Transcription elongation factor SPT6 (supt6h) in Danio rerio [Q8UVK2]

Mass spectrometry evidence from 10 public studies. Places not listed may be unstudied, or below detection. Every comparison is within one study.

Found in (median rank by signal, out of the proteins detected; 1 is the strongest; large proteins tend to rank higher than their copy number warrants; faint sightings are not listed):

- retina | no. 310 of 1300 (1 study)
- PAC2 cells | no. 1600 of 6400 (1 study)
- brain | no. 550 of 800 (1 study)
- embryo | no. 1500 of 5700 (2 studies, 1400 to 1700)
- larva | no. 2000 of 6000 (1 study)
- larval trunk | no. 2000 of 5700 (1 study)
- atrium | no. 2200 of 5300 (1 study)
- ventricle | no. 2500 of 5000 (1 study)
- sperm | no. 2400 of 4700 (1 study)
- liver | no. 2700 of 5200 (1 study)

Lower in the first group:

- day 28 (late stationary phase) vs day 4 (early exponential phase) [zebrafish PAC2 embryonic cell line cultured cells]: 1.5x (n=3)